Title: Riox1 (Ribosomal oxygenase 1), Rattus norvegicus

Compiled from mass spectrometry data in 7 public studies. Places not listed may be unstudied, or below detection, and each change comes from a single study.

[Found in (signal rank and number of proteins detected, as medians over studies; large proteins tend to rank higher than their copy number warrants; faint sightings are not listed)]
heart primordium: no. 2900 of 7200 (1 study)
primitive heart tube: no. 3600 of 7100 (1 study)
INS-1 cells: no. 3400 of 5000 (1 study)
bone marrow mesenchymal stromal cells: no. 5000 of 7300 (1 study)
INS-1E cells: no. 5900 of 10000 (1 study)

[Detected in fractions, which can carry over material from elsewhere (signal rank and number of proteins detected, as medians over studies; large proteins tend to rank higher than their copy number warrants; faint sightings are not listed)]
L6 myoblasts, membranes: no. 1300 of 6200 (1 study)
INS-1E cells, nucleus: no. 1700 of 9300 (1 study)

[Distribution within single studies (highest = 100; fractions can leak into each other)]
fractions of INS-1E cells: nucleus 100, whole 9, membranes 3

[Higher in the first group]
iE-DAP (24 h) vs untreated [rat alveolar macrophage NR8383 cells]: 1.6× (n=4)

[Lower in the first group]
3 days of differentiation vs undifferentiated myoblasts [membrane-enriched fraction of rat L6 myoblast cell line differentiated into myotubes]: 1.6× (n=3)
7-day myotubes vs undifferentiated myoblasts [membrane-enriched fraction of rat L6 myoblast cell line differentiated into myotubes]: 1.8× (n=3)

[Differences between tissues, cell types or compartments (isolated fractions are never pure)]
nucleus vs total lysate [Rattus norvegicus INS-1E cells]: 11× higher (n=3)

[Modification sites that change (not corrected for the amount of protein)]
S62 phosphorylation (D3ZU57): hyperosmotic stress vs untreated [differentiated rat L6 myotubes]: 8.3× higher (n=3)
S65 phosphorylation (D3ZU57): hyperosmotic stress vs untreated [differentiated rat L6 myotubes]: 8.5× higher (n=3)